== Pdcd10 – Programmed cell death protein 10, Mus musculus (entries 1 to 174 of 348) ==

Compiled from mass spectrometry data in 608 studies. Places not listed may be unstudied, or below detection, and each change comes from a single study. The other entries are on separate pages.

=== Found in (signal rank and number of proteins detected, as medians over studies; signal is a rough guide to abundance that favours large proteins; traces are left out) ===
  leukemia stem cells [no. 660 of 6100 (2 studies, 370 to 950)]
  γδT17 cells [no. 690 of 6100 (1 study)]
  glomeruli [no. 890 of 9700 (1 study)]
  kidney glomerulus [no. 850 of 8800 (1 study)]
  hepatoma cells [no. 850 of 8600 (1 study)]
  midbrain [no. 700 of 5100 (1 study)]
  CD4+ T cells [no. 790 of 6100 (9 studies, middle half 750 to 1000)]
  peritoneal macrophages [no. 840 of 6800 (1 study)]
  mast cells [no. 830 of 6600 (1 study)]
  activated B cells [no. 900 of 7800 (2 studies, 760 to 1000)]
  forearm bone [no. 840 of 6400 (1 study)]
  femur [no. 840 of 6200 (1 study)]
  naive CD8+ T cells [no. 740 of 4700 (2 studies, 700 to 780)]
  marginal zone B cells [no. 770 of 4900 (1 study)]
  bone marrow neutrophils [no. 680 of 3700 (4 studies, 450 to 1400)]
  splenic marginal zone B cells [no. 780 of 4900 (1 study)]
  cecal submucosal edema [no. 510 of 2100 (1 study)]
  tenocytes [no. 890 of 6200 (1 study)]
  spleen B cells [no. 900 of 5900 (2 studies, 820 to 990)]
  paw skin [no. 980 of 6900 (2 studies, 750 to 1200)]
  lung neutrophils [no. 780 of 4200 (1 study)]
  pelvis [no. 960 of 6100 (1 study)]
  cultured microglia [no. 1000 of 7000 (1 study)]
  spleen T cells [no. 720 of 3300 (1 study)]
  CD8+ T cells [no. 1000 of 6500 (15 studies, middle half 790 to 1400)]
  kidney tubules [no. 1000 of 6100 (2 studies, 880 to 1100)]
  B cells [no. 1000 of 6000 (3 studies, 650 to 1800)]
  calvaria [no. 890 of 4600 (1 study)]
  blood myeloid cells [no. 1100 of 6000 (1 study)]
  T cells [no. 990 of 5100 (4 studies, 870 to 1100)]
  spinal cord macrophages [no. 1300 of 8400 (1 study)]
  spleen [no. 1100 of 6300 (12 studies, middle half 940 to 1700)]
  Hoxb8-derived neutrophils [no. 870 of 3900 (1 study)]
  thoracic aorta [no. 1300 of 7900 (1 study)]
  natural killer cells [no. 980 of 4600 (2 studies, 640 to 1300)]
  thymus [no. 1300 of 7800 (3 studies, 780 to 1400)]
  lung fibroblasts [no. 1200 of 7100 (1 study)]
  blood basophils [no. 890 of 3700 (1 study)]
  MEF cells [no. 1100 of 5100 (1 study)]
  pancreatic epithelial cells [no. 1100 of 5400 (1 study)]
  hematopoietic stem cells [no. 1100 of 5100 (2 studies, 1000 to 1100)]
  C2C12 cells [no. 1300 of 7200 (1 study)]
  preosteoclasts [no. 1100 of 5600 (1 study)]
  saliva [no. 810 of 2700 (1 study)]
  splenic red pulp macrophages [no. 1200 of 6400 (1 study)]
  T-cell blasts [no. 1000 of 4100 (1 study)]
  mini-oocytes [no. 1200 of 6000 (1 study)]
  intestine [no. 1200 of 6000 (4 studies, 1000 to 2800)]
  intestinal crypts [no. 1000 of 4100 (1 study)]
  primary neurons [no. 1500 of 9200 (1 study)]
  cytotoxic T cells [no. 1300 of 6600 (5 studies, 1200 to 1900)]
  glomerulus [no. 1100 of 4200 (5 studies, 690 to 2700)]
  jejunum [no. 1200 of 5400 (3 studies, 1100 to 2100)]
  small intestine [no. 1300 of 6000 (2 studies, 1200 to 1500)]
  intestinal epithelial cells [no. 1500 of 7300 (1 study)]
  Hoxb8-derived macrophages [no. 1200 of 5100 (2 studies, 1200 to 1300)]
  aorta [no. 1100 of 4000 (4 studies, 350 to 1700)]
  bone marrow-derived macrophages [no. 1300 of 5100 (11 studies, middle half 1200 to 1600)]
  primary hepatocytes [no. 1200 of 4900 (2 studies, 760 to 1700)]
  lung [no. 1300 of 5000 (21 studies, middle half 930 to 1600)]
  bone marrow [no. 1200 of 4400 (4 studies, 750 to 1400)]
  naive CD4+ T cells [no. 1100 of 3500 (4 studies, 960 to 1900)]
  neuroblastoma tumor [no. 1600 of 8200 (2 studies, 1300 to 2000)]
  hematopoietic progenitor cells [no. 1500 of 6600 (1 study)]
  stomach [no. 1600 of 7700 (3 studies, 1300 to 1700)]
  alveolar macrophages [no. 1200 of 4000 (1 study)]
  small intestine epithelium [no. 1200 of 4200 (2 studies, 950 to 1500)]
  skin [no. 1300 of 5100 (2 studies, 1200 to 1500)]
  lymph node T cells [no. 1600 of 7000 (1 study)]
  bone marrow-derived dendritic cells [no. 1000 of 2900 (2 studies, 850 to 1200)]
  peripheral nerve [no. 1000 of 2900 (1 study)]
  hippocampal neurons [no. 1600 of 7300 (2 studies, 1200 to 2100)]
  cortex [no. 1400 of 5400 (2 studies, 930 to 1900)]
  pluripotent stem cells [no. 1600 of 7000 (1 study)]
  pancreas [no. 1700 of 7400 (2 studies, 1500 to 1800)]
  mammary xenograft tumor (Homo sapiens with Mus musculus) [no. 1700 of 8100 (1 study)]
  sciatic nerve [no. 1400 of 5500 (6 studies, 1100 to 1600)]
  ileum [no. 1200 of 3800 (2 studies, 990 to 1400)]
  distal colon [no. 1500 of 6000 (1 study)]
  podocytes [no. 1200 of 3500 (1 study)]
  reticulocytes [no. 880 of 2000 (1 study)]
  activated T cells [no. 950 of 2300 (1 study)]
  pericytes [no. 1400 of 5000 (1 study)]
  neural stem cells [no. 1600 of 6000 (2 studies, 1500 to 1600)]
  dorsal root ganglion [no. 1800 of 7900 (3 studies, 1600 to 3500)]
  gonadal white adipocytes [no. 1800 of 7600 (1 study)]
  Th2 cells [no. 1700 of 7200 (2 studies, 1500 to 1900)]
  proximal colon [no. 1600 of 5900 (1 study)]
  BMA3.1A7 cells [no. 1500 of 5500 (1 study)]
  Hepa 1-6 cells [no. 1600 of 6100 (2 studies, 960 to 2300)]
  superior mesenteric artery [no. 1000 of 2400 (1 study)]
  cortical astrocytes [no. 1700 of 6500 (1 study)]
  lung adenocarcinoma cells [no. 1600 of 5500 (1 study)]
  spinal cord [no. 1300 of 3400 (4 studies, 1100 to 1300)]
  head [no. 1600 of 5800 (1 study)]
  thalamus [no. 2000 of 8800 (1 study)]
  microglia [no. 1700 of 6000 (9 studies, middle half 1500 to 1800)]
  cortical thymic epithelial cells [no. 1200 of 2900 (1 study)]
  Th17 cells [no. 1500 of 4600 (2 studies, 1000 to 1900)]
  mammary tumor cells [no. 1100 of 2800 (2 studies, 1000 to 1300)]
  renal proximal tubule cells [no. 980 of 2000 (1 study)]
  embryonic cerebral cortex [no. 1700 of 6200 (2 studies, 690 to 2700)]
  calvarial osteoblasts [no. 1500 of 4800 (1 study)]
  Ba/F3 cells [no. 1500 of 4900 (3 studies, 1300 to 2000)]
  neural progenitor cells [no. 1500 of 4600 (2 studies, 1400 to 1600)]
  C2C12 myotubes [no. 1400 of 3800 (3 studies, 710 to 2300)]
  liver sinusoidal endothelial cells [no. 1800 of 6500 (1 study)]
  bone marrow-derived dendritic cells (Mus musculus with Murine coronavirus) [no. 1100 of 2600 (1 study)]
  embryonic fibroblasts [no. 1600 of 5300 (24 studies, middle half 1300 to 1900)]
  hypothalamus [no. 1600 of 5000 (8 studies, middle half 1400 to 1800)]
  peritoneal exudate cells [no. 1600 of 4700 (1 study)]
  late 1-cell embryo [no. 1600 of 5200 (2 studies, 1300 to 2000)]
  blood progenitor cells [no. 2100 of 8300 (1 study)]
  pancreatic islets [no. 1900 of 7200 (4 studies, 1100 to 2800)]
  AML12 cells [no. 1500 of 4100 (3 studies, 1100 to 1800)]
  late 2-cell embryo [no. 1700 of 5200 (2 studies, 1400 to 1900)]
  preMegE bone marrow progenitors [no. 1500 of 4200 (1 study)]
  pre-B cells [no. 1300 of 3000 (2 studies)]
  small cell lung cancer cells [no. 1800 of 5700 (1 study)]
  immortalized macrophages [no. 1600 of 4900 (1 study)]
  nucleus accumbens [no. 1700 of 5400 (1 study)]
  brain [no. 1800 of 5600 (37 studies, middle half 1500 to 2500)]
  activated CD4+ T cells [no. 1600 of 4600 (2 studies, 1000 to 2200)]
  somites [no. 2100 of 7500 (1 study)]
  intestinal organoids [no. 1600 of 4600 (3 studies, 1500 to 2300)]
  aortic arch [no. 1100 of 1900 (2 studies, 760 to 1400)]
  immortalized bone marrow-derived macrophages [no. 1600 of 4400 (5 studies, 1500 to 1900)]
  peritoneal mast cells [no. 1700 of 4700 (1 study)]
  cerebellum [no. 1800 of 5500 (9 studies, middle half 1500 to 1900)]
  Hoxb8 progenitor cells [no. 1700 of 4800 (1 study)]
  splenic CD4+ T cells [no. 1000 of 1700 (1 study)]
  iKras PDAC cells [no. 1800 of 5100 (1 study)]
  RAW264.7 cells [no. 1800 of 5300 (3 studies, 1700 to 2900)]
  brainstem [no. 1800 of 5000 (2 studies, 1500 to 2100)]
  spermatogonia [no. 2100 of 7300 (1 study)]
  anterior presomitic mesoderm [no. 2200 of 7500 (1 study)]
  muscle stem cells [no. 1900 of 5900 (2 studies, 940 to 2900)]
  full-grown oocytes [no. 1500 of 3800 (2 studies, 1100 to 2000)]
  bone marrow monocytes [no. 1600 of 4100 (1 study)]
  visceral adipose tissue [no. 2000 of 6300 (2 studies, 1600 to 2400)]
  right atrium [no. 1900 of 5500 (2 studies, 1300 to 2400)]
  colon [no. 1500 of 3700 (10 studies, middle half 1300 to 1800)]
  lung tumor [no. 1800 of 5000 (2 studies, 1200 to 2300)]
  preCFU-E bone marrow progenitors [no. 1700 of 4400 (1 study)]
  AML cells [no. 1900 of 5600 (1 study)]
  subcutaneous adipose tissue [no. 2000 of 6200 (2 studies, 1600 to 2500)]
  gastric epithelial cells [no. 1700 of 4400 (1 study)]
  macrophages [no. 1900 of 5500 (2 studies, 1800 to 2000)]
  forebrain excitatory neurons [no. 1800 of 4700 (1 study)]
  bone marrow pro/pre-B cells [no. 1700 of 4200 (1 study)]
  back skin [no. 1600 of 3600 (1 study)]
  tail tendon [no. 1200 of 2300 (1 study)]
  brain endothelial cells [no. 1700 of 4300 (5 studies, 1500 to 1900)]
  kidney [no. 1900 of 5200 (23 studies, middle half 1200 to 2200)]
  type II pneumocytes [no. 1000 of 1600 (1 study)]
  MII oocytes [no. 1900 of 5200 (2 studies, 1500 to 2300)]
  subcutaneous white adipose tissue [no. 2000 of 6100 (3 studies, 1900 to 2300)]
  liver-recruited macrophages [no. 1800 of 4600 (1 study)]
  pancreatic cancer cells [no. 2200 of 7100 (1 study)]
  NIH-3T3 cells [no. 1800 of 4900 (5 studies, 1200 to 2600)]
  blastocyst [no. 1800 of 4400 (3 studies, 1200 to 1900)]
  hippocampus [no. 1800 of 4800 (32 studies, middle half 1500 to 2200)]
  nucleus pulposus [no. 1700 of 4300 (1 study)]
  mesangial cells [no. 1600 of 3500 (1 study)]
  ovary [no. 2200 of 6900 (2 studies, 2000 to 2400)]
  bone marrow-derived macrophages (Mus musculus with Mycobacterium avium) [no. 1200 of 2100 (1 study)]
  morula [no. 1800 of 4300 (2 studies, 1700 to 1800)]
  adipose tissue [no. 2200 of 6500 (1 study)]
  retina [no. 1900 of 4800 (5 studies, 1600 to 2600)]
  posterior presomitic mesoderm [no. 2300 of 7400 (1 study)]
  bEnd.3 cells [no. 2000 of 5300 (2 studies, 1800 to 2200)]
  left atrium [no. 2000 of 5300 (2 studies, 1400 to 2500)]
  embryonic stem cells [no. 1900 of 5000 (23 studies, middle half 1600 to 2100)]
  synovial fluid [no. 1200 of 2000 (1 study)]